## NNT NAD(P) transhydrogenase, mitochondrial isoform X1, Sus scrofa

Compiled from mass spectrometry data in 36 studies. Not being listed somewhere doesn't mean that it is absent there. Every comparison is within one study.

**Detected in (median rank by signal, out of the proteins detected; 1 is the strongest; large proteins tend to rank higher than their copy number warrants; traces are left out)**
* breast  no. 16 of 2200 (1 study)
* right ventricle  no. 91 of 5000 (1 study)
* anterior pituitary cells  no. 100 of 6400 (1 study)
* left atrium  no. 99 of 5200 (1 study)
* heart  no. 51 of 1400 (1 study)
* left ventricle  no. 100 of 5000 (1 study)
* right atrium  no. 110 of 5200 (1 study)
* kidney  no. 120 of 3300 (1 study)
* caudate nucleus  no. 160 of 5100 (1 study)
* heart  no. 120 of 2400 (1 study)
* heart left ventricle  no. 130 of 2400 (2 studies, 77 to 180)
* granulosa cells  no. 160 of 3700 (2 studies, 96 to 230)
* stomach fundus  no. 150 of 2400 (1 study)
* vocal fold  no. 120 of 1600 (1 study)
* cerebral cortex  no. 270 of 4600 (1 study)
* liver  no. 260 of 3700 (2 studies, 180 to 340)
* bladder urothelium  no. 110 of 490 (1 study)
* endometrium  no. 380 of 5100 (1 study)
* skeletal muscle  no. 240 of 1900 (2 studies, 180 to 290)
* jejunum  no. 340 of 3500 (1 study)
* longissimus dorsi muscle  no. 420 of 5100 (1 study)
* proximal colon  no. 360 of 3500 (1 study)
* cecum  no. 380 of 3500 (1 study)
* ileum  no. 410 of 3300 (1 study)
* fermented sausage (Sus scrofa with Lactococcus lactis)  no. 320 of 1900 (1 study)
* oocytes  no. 310 of 1700 (1 study)
* distal colon  no. 470 of 3200 (1 study)
* pancreas  no. 700 of 6500 (2 studies, 660 to 740)
* glomerulus  no. 350 of 1400 (1 study)
* airway leukocytes  no. 560 of 2400 (1 study)
* stomach pylorus  no. 740 of 3000 (1 study)
* peripheral blood mononuclear cells  no. 770 of 2800 (1 study)
* lung  no. 980 of 4600 (1 study)
* lung lower lobe  no. 840 of 3200 (1 study)
* lung upper lobe  no. 840 of 2900 (1 study)
* jejunum  no. 570 of 1300 (1 study)
* skeletal muscle  no. 470 of 780 (1 study)
* pituitary gland  no. 1500 of 6400 (1 study)
* lung  no. 1300 of 4200 (2 studies, 1100 to 1400)
* artery  no. 950 of 2100 (1 study)
* duodenum  no. 1300 of 3500 (1 study)
* jejunum (Sus scrofa domesticus with Porcine epidemic diarrhea virus)  no. 820 of 1300 (1 study)
* pancreatic ductal organoids  no. 2100 of 8300 (1 study)

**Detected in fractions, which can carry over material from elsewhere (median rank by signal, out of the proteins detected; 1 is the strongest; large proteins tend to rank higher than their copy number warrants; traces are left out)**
* gastric parietal cells, stimulation-associated vesicles  no. 6 of 2400 (1 study)
* gastric parietal cells, tubulovesicles  no. 14 of 2400 (1 study)
* breast, decellularized extracellular matrix  no. 11 of 1300 (1 study)
* liver, microsomes  no. 220 of 1800 (1 study)
* liver, microsomes  no. 330 of 1600 (1 study)
* artery, decellularized extracellular matrix  no. 720 of 2400 (1 study)

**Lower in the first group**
* jejunum of 7-day-old piglets; PEDV infection vs uninfected control: 1.9-fold (n=7)
* longissimus dorsi muscle of small-body Lijiang pigs; 6 months vs 0 months old, small-body Lijiang pigs: 1.6-fold (n=3)